**Primosomal protein N' (priA) in Pseudomonas aeruginosa [Q9HUC9]**

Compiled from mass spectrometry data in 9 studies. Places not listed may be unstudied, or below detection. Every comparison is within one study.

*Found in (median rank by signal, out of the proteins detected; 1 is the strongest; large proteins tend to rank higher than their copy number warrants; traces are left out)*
* cultured cells	no. 1700 of 3300 (7 studies, 1400 to 2600)
* cultured cells (Pseudomonas aeruginosa with Pseudomonas phage phiKZ)	no. 1700 of 3000 (2 studies)
* cultured cells (Pseudomonas aeruginosa with Pseudomonas phage WCHPA-P1)	no. 2300 of 3400 (1 study)

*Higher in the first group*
* oxaborole-resistant mutant 10 vs wild type — Pseudomonas aeruginosa cultured in LB medium to early stationary phase — 1.5-fold (n=4)
* oxaborole-resistant mutant 11 vs wild type — Pseudomonas aeruginosa cultured in LB medium to early stationary phase — 1.8-fold (n=4)